Title: Netrin 4 (NTN4) in Sus scrofa

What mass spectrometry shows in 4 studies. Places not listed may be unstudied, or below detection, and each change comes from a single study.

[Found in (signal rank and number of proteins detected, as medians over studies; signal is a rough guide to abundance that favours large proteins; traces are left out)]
* glomerulus | no. 910 of 1400 (1 study)
* lung | no. 2200 of 4600 (1 study)
* anterior pituitary cells | no. 3600 of 6400 (1 study)
* lung | no. 3500 of 6100 (1 study)